**METTL1, tRNA (guanine-N(7)-)-methyltransferase, Homo sapiens [Q9UBP6] (entries 1 to 239 of 479)**

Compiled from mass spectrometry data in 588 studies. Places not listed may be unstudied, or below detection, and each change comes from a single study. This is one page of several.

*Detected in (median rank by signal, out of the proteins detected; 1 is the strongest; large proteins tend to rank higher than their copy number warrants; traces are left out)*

* NCI-H1975 cells | #1100 of 7900 (1 study)
* SK-MEL-147 cells | #1100 of 8000 (1 study)
* SW1463 cells | #1400 of 8600 (1 study)
* KYSE-270 cells | #1400 of 8300 (1 study)
* BLM cells | #1400 of 7700 (1 study)
* Hs 578T cells | #1200 of 5500 (1 study)
* Kasumi-1 cells | #1100 of 4500 (1 study)
* HEK293 Flp-In cells | #1600 of 8400 (1 study)
* head and neck squamous cell carcinoma tumor | #1600 of 9200 (1 study)
* Panc 10.05 cells | #1300 of 5500 (1 study)
* Huh1 cells | #1400 of 5900 (2 studies, 1200 to 1600)
* H441 cells | #1700 of 7700 (2 studies, 1400 to 2000)
* H1299 cells | #1700 of 7300 (3 studies, 1600 to 2200)
* DU145 cells | #1600 of 6200 (2 studies, 1500 to 1700)
* A431 cells | #1800 of 7900 (3 studies, 1600 to 4200)
* HEL cells | #1500 of 5500 (1 study)
* NCI-H660 cells | #2000 of 9500 (1 study)
* LP-1 cells | #1900 of 8100 (1 study)
* lymphoma cell lines | #2000 of 9100 (1 study)
* granulosa cells | #1600 of 5700 (1 study)
* Flp-In 293 cells | #2000 of 7700 (1 study)
* H1792 cells | #1200 of 2900 (1 study)
* OECM-1 cells | #1800 of 6700 (1 study)
* BT-474 cells | #1800 of 6100 (3 studies, 1300 to 4000)
* NCI-H2030 cells | #1700 of 5600 (2 studies, 1500 to 1900)
* prostate tumor orthograft (Homo sapiens with Mus musculus) | #1300 of 3100 (1 study)
* neuroblastoma cells | #920 of 1600 (1 study)
* Flp-In T-REx 293 cells | #2100 of 8300 (1 study)
* LPS141 cells | #1900 of 6600 (1 study)
* A549-ACE2 cells (Homo sapiens with Severe acute respiratory syndrome-related coronavirus) | #1800 of 5700 (1 study)
* PSN1 cells | #2200 of 8900 (1 study)
* HCCLM3 cells | #1800 of 5800 (1 study)
* OPM-2 cells | #2200 of 8100 (1 study)
* colorectal cancer organoids | #2000 of 6400 (1 study)
* brain endothelial cells | #2300 of 8500 (1 study)
* trophectoderm-like cells | #2300 of 8600 (1 study)
* OV81.2 cells | #2100 of 7200 (1 study)
* SK-MEL-28 cells | #2600 of 11000 (1 study)
* prostate cancer cells | #2500 of 9600 (1 study)
* A549 cells (Homo sapiens with Influenza B virus) | #1800 of 5300 (1 study)
* bone marrow plasma cells | #1600 of 3900 (1 study)
* NT2-D1 cells | #1800 of 4800 (1 study)
* Merkel cell carcinoma xenograft tumor (Homo sapiens with Mus musculus) | #2700 of 11000 (1 study)
* aortic endothelial cells | #2400 of 8600 (1 study)
* QBI-293 cells | #2200 of 7000 (1 study)
* SK-N-BE(2) cells | #2200 of 6600 (2 studies, 1400 to 3000)
* ChiPS4 cells | #1700 of 3900 (1 study)
* A549 cells (Homo sapiens with Human adenovirus C serotype 5) | #2000 of 5600 (1 study)
* BxPC-3 cells | #1600 of 3400 (2 studies, 1500 to 1600)
* Ewing sarcoma xenograft tumors (Homo sapiens with Mus musculus) | #2100 of 5600 (1 study)
* SQ20B cells | #1600 of 3200 (1 study)
* SK-N-BE(2)-C cells | #1900 of 4700 (1 study)
* HepG2 cells | #2400 of 7400 (14 studies, middle half 2200 to 3000)
* iPSC-derived cardiomyocytes | #2600 of 8800 (2 studies, 2100 to 3100)
* RPMI-8226 cells | #2200 of 6200 (2 studies, 2000 to 2400)
* SW480 cells | #2400 of 6900 (7 studies, 1800 to 3900)
* MM.1S cells | #2100 of 5600 (8 studies, middle half 1600 to 2500)
* kidney endothelial cells | #2600 of 8500 (1 study)
* lung endothelial cells | #2600 of 8500 (1 study)
* hESC-derived organoids | #2400 of 7200 (1 study)
* VCaP cells | #2300 of 6300 (2 studies, 1900 to 2700)
* 1321N1 cells | #3000 of 11000 (1 study)
* Panc-1 cells | #2300 of 6600 (5 studies, 1300 to 3000)
* epithelial cells | #1500 of 2900 (1 study)
* induced pluripotent stem cells | #2600 of 7800 (12 studies, middle half 2300 to 3300)
* HUVEC | #2500 of 7300 (4 studies, 1900 to 4300)
* Ramos cells | #2200 of 5500 (4 studies, 880 to 3000)
* SaOS-2 cells | #2200 of 5400 (2 studies, 2000 to 2300)
* H1975 cells | #1600 of 3000 (1 study)
* H4 neuroglioma cells | #1700 of 3500 (1 study)
* C-28/I2 cells | #1800 of 3800 (1 study)
* BE(2)-C cells | #2200 of 5400 (2 studies, 1900 to 2500)
* glioma stem cells | #2500 of 7000 (3 studies, 1500 to 4700)
* breast tumor | #2100 of 4600 (1 study)
* SK-MEL-2 cells | #2400 of 6600 (1 study)
* HEK293T cells | #2300 of 5800 (31 studies, middle half 2000 to 3000)
* K562 cells | #2500 of 6500 (18 studies, middle half 2100 to 3400)
* H460 cells | #2500 of 6500 (1 study)
* A549-ACE2 cells (Homo sapiens with Severe acute respiratory syndrome coronavirus 2) | #2200 of 5400 (2 studies, 1800 to 2700)
* A549-ACE2 cells | #2200 of 5400 (2 studies, 1800 to 2700)
* EBC-1 cells | #2600 of 7100 (1 study)
* AML cells | #2300 of 5700 (3 studies, 1800 to 2400)
* jejunal enteroids | #2500 of 6700 (1 study)
* lung adenocarcinoma cells | #2600 of 7100 (2 studies, 1300 to 3900)
* DAOY cells | #2400 of 5900 (2 studies, 2000 to 2800)
* rectal cancer | #2000 of 4000 (1 study)
* endothelial colony forming cells | #2800 of 8300 (1 study)
* ES-2 cells | #2200 of 4800 (1 study)
* NLF cells | #1900 of 3600 (1 study)
* cultured cancer cells | #2900 of 8300 (1 study)
* HEK293 cells | #2600 of 6900 (35 studies, middle half 2200 to 3200)
* HMy2.C1R cells | #2800 of 7700 (1 study)
* JeKo-1 cells | #2300 of 5500 (1 study)
* iPSC-derived endothelial cells | #2600 of 6700 (1 study)
* RKO cells | #2500 of 6500 (6 studies, 1600 to 4800)
* A-498 cells | #2300 of 5300 (2 studies, 1900 to 2700)
* AMO-1 cells | #2300 of 5300 (1 study)
* MOLM-13 cells | #2800 of 7600 (2 studies, 2200 to 3300)
* mobilized peripheral blood CD34+ cells | #2900 of 8300 (1 study)
* UM-UC-3 cells | #2100 of 4100 (2 studies, 1600 to 2600)
* RD cells | #2800 of 7700 (2 studies, 2800 to 2900)
* patient-derived tumoroids | #2600 of 6600 (1 study)
* A2780 cells | #2800 of 7300 (3 studies, 2700 to 3100)
* THP-1 cells | #2500 of 6100 (8 studies, middle half 1700 to 3400)
* leukemic stem/progenitor cells | #2900 of 7800 (1 study)
* liver endothelial cells | #3000 of 8400 (1 study)
* JSQ-3 cells | #1900 of 3300 (1 study)
* CD8+ T cells | #1800 of 2900 (1 study)
* Huh7 xenograft tumor (Homo sapiens with Mus musculus) | #2200 of 4400 (1 study)
* SCC61 cells | #1900 of 3300 (1 study)
* BT40 cells | #2300 of 4600 (1 study)
* LS1034 cells | #2900 of 7900 (1 study)
* SEM cells | #3000 of 8100 (1 study)
* MEG-01 cells | #2800 of 7300 (2 studies, 2000 to 3700)
* JHOC-5 cells | #2800 of 6900 (2 studies, 2100 to 3400)
* MCF-7 cells | #2600 of 5900 (23 studies, middle half 1800 to 2900)
* HPAC cells | #2600 of 6100 (1 study)
* A549 cells (Homo sapiens with Simian adenovirus Y25 with Severe acute respiratory syndrome coronavirus 2) | #2700 of 6400 (1 study)
* NCH82 cells | #1700 of 2600 (1 study)
* NCI-H292 cells | #2600 of 6000 (1 study)
* DLD-1 cells | #3000 of 7800 (4 studies, 1900 to 3500)
* A549 cells | #2700 of 6500 (24 studies, middle half 2200 to 3000)
* HD-MB03 cells | #2200 of 4300 (2 studies, 2000 to 2500)
* SK-OV-3 cells | #2400 of 4900 (2 studies, 2100 to 2600)
* Caki-2 cells | #1900 of 3300 (1 study)
* PC-3 cells | #2800 of 6900 (7 studies, 2300 to 3600)
* MCF10A cells | #2900 of 7200 (5 studies, 2100 to 3900)
* melanoma | #2900 of 7400 (2 studies, 1200 to 4700)
* HUVEC-CS cells | #2600 of 5900 (1 study)
* COR-L24 cells | #3200 of 8500 (1 study)
* DKFZ-BT40 cells | #2600 of 5600 (1 study)
* Ewing sarcoma cells | #2900 of 7300 (1 study)
* urothelial cells (Homo sapiens with BK polyomavirus) | #3000 of 7500 (1 study)
* umbilical vein endothelial cells | #2600 of 5900 (3 studies, 2200 to 3100)
* EA.hy926 cells | #3100 of 7900 (2 studies, 3000 to 3100)
* bladder cancer cell lines | #2400 of 4900 (1 study)
* IMR-32 cells | #2000 of 3200 (1 study)
* pancreatic cancer cells | #2800 of 6300 (3 studies, 2700 to 3200)
* OCI-AML2 cells | #2500 of 5200 (2 studies, 1600 to 3500)
* MV4-11 cells | #2800 of 6300 (6 studies, 1600 to 3300)
* AC16 cells | #2800 of 6500 (2 studies, 2600 to 3000)
* MDA-MB-468 cells | #3000 of 7400 (2 studies, 2200 to 3800)
* N/TERT keratinocytes | #2400 of 4700 (1 study)
* OE33 cells | #2600 of 5500 (1 study)
* renal proximal tubular epithelial cells (Homo sapiens with BK polyomavirus) | #3100 of 7500 (1 study)
* AsPC-1 cells | #2600 of 5300 (2 studies, 1800 to 3400)
* cholangiocytes | #3100 of 7500 (1 study)
* A1847 cells | #2300 of 4400 (1 study)
* KM12L4a cells | #2700 of 5600 (1 study)
* cardiac endothelial cells | #3200 of 8400 (1 study)
* pluripotent stem cells | #2700 of 5600 (1 study)
* KMS-34 cells | #2400 of 4700 (1 study)
* MD55A3 cells | #3100 of 7700 (1 study)
* BJ-5ta cells | #2900 of 6400 (1 study)
* LS174T cells | #2800 of 6000 (1 study)
* LS180 cells | #3700 of 11000 (1 study)
* SUM159PT cells | #2800 of 6000 (4 studies, 2000 to 4800)
* MEL202 R625G-DEG cells | #3200 of 7900 (1 study)
* EGI-1 cells | #2800 of 5800 (1 study)
* OVSAHO cells | #2600 of 5000 (1 study)
* tumor pericytes | #2700 of 5600 (1 study)
* MOLT-4 cells | #2800 of 6100 (1 study)
* HL-60 cells | #2700 of 5500 (4 studies, 1200 to 3600)
* T-REx-293 cells | #3100 of 7100 (2 studies, 2400 to 3700)
* HT-1080 cells | #3000 of 6600 (4 studies, 2100 to 4700)
* brain microvascular endothelial cells | #2600 of 5100 (4 studies, 2400 to 4000)
* SNU-423 cells | #3000 of 6600 (1 study)
* MDA-MB-415 cells | #2300 of 4000 (1 study)
* T2 cells | #2500 of 4700 (1 study)
* urothelial cells | #3200 of 7500 (1 study)
* OCI cells | #2000 of 2900 (1 study)
* MO3.13 cells | #2100 of 3200 (1 study)
* OCI-AML3 cells | #2500 of 4300 (3 studies, 1500 to 3100)
* Jurkat cells | #3000 of 6700 (12 studies, middle half 2300 to 3700)
* IGROV1 cells | #2700 of 5200 (1 study)
* HepAD38 cells | #2500 of 4400 (1 study)
* liver sinusoidal endothelial cells | #3100 of 6800 (1 study)
* U2OS cells | #3100 of 6700 (12 studies, middle half 2700 to 4200)
* T cells | #2400 of 3900 (2 studies, 2200 to 2500)
* GAMG cells | #3200 of 7000 (2 studies)
* colon cancer cells | #3000 of 6100 (1 study)
* NCI-H23 cells | #2800 of 5400 (2 studies, 870 to 4700)
* SW620 cells | #3100 of 6800 (3 studies, 2600 to 3800)
* renal proximal tubular epithelial cells | #3300 of 7500 (1 study)
* endothelial cells | #2500 of 4300 (1 study)
* SU.86.86 cells | #3400 of 7900 (1 study)
* Huh7 cells | #3400 of 7600 (7 studies, 1600 to 4900)
* low-grade serous ovarian cancer cells | #2200 of 3400 (1 study)
* LNCaP cells | #3100 of 6400 (4 studies, 2200 to 3700)
* hematopoietic stem cells | #2300 of 3500 (1 study)
* glioblastoma cells | #3200 of 6900 (2 studies, 2500 to 4000)
* OMM2.3 cells | #2200 of 3300 (1 study)
* A549 cells (Homo sapiens with Severe acute respiratory syndrome coronavirus 2) | #2800 of 5200 (2 studies, 1600 to 4000)
* SK-N-BE(2) cells (Homo sapiens with Human alphaherpesvirus 3) | #2900 of 5600 (1 study)
* UPMM3 cells | #2200 of 3200 (1 study)
* H9 embryonic stem cells | #2600 of 4600 (1 study)
* blood outgrowth endothelial cells | #3600 of 8300 (1 study)
* OMM2.5 cells | #2300 of 3400 (1 study)
* U-87 MG cells | #3500 of 7900 (2 studies, 3400 to 3600)
* BT-549 cells | #3000 of 5900 (4 studies, 1500 to 4900)
* DKFZ-BT66 cells | #3000 of 5700 (1 study)
* BT-20 cells | #2500 of 4000 (1 study)
* KM12C cells | #3200 of 6800 (1 study)
* 22Rv1 cells | #2900 of 5200 (5 studies, 2000 to 3500)
* NIH:OVCAR-3 cells | #2800 of 4900 (1 study)
* MIA PaCa-2 cells | #3200 of 6500 (6 studies, 2700 to 4300)
* SIG-M5 cells | #3100 of 5800 (1 study)
* SW1990 cells | #3400 of 7000 (1 study)
* T47D cells | #3000 of 5300 (4 studies, 2200 to 4100)
* SD-1 cells | #3100 of 5700 (1 study)
* NB1 cells | #3700 of 8300 (2 studies, 2900 to 4500)
* KURAMOCHI cells | #2900 of 5100 (1 study)
* lung microvascular endothelial cells | #2800 of 4600 (1 study)
* SH-SY5Y cells | #3600 of 7500 (10 studies, middle half 3300 to 4000)
* UT-7 cells | #3100 of 5900 (1 study)
* HFFF-TERT fibroblasts (Homo sapiens with human cytomegalovirus) | #3100 of 5800 (1 study)
* keratinocytes | #2900 of 4900 (1 study)
* HCT116 cells | #3400 of 6700 (18 studies, middle half 2600 to 3600)
* NBL-S cells | #2600 of 3900 (1 study)
* HaCaT cells | #3800 of 8400 (3 studies, 2700 to 3900)
* prostate cancer organoids | #3500 of 7100 (1 study)
* ovarian tumor | #3700 of 8100 (2 studies, 3700 to 3800)
* HMC3 cells | #3700 of 8100 (2 studies, 2400 to 5000)
* SKOV3-IP1 cells | #3300 of 6300 (1 study)
* iPSC-derived cardiac cells | #3500 of 6800 (1 study)
* mesenchymal stem cells | #3500 of 6900 (2 studies, 2900 to 4100)
* bone marrow stromal stem cells | #2500 of 3700 (1 study)
* T-ALL cells | #3600 of 7500 (1 study)
* A673 cells | #3200 of 5900 (2 studies, 3000 to 3500)
* A375 cells | #3300 of 6200 (9 studies, middle half 2600 to 3500)
* A549 cells (Homo sapiens with Influenza A virus) | #3500 of 7100 (4 studies, 2900 to 3700)
* HCC1937 cells | #2700 of 4100 (1 study)
* PLB-985 cells | #3200 of 5900 (1 study)
* mammary epithelial and breast cancer cell lines | #2800 of 4300 (1 study)
* SET-2 cells | #3200 of 5900 (1 study)
* 451Lu cells | #2700 of 4000 (1 study)
* HEL92.1.7 cells | #3200 of 5800 (1 study)
* dermal lymphatic endothelial cells | #2900 of 4600 (1 study)
* Hep3B2.1-7 cells | #3400 of 6600 (1 study)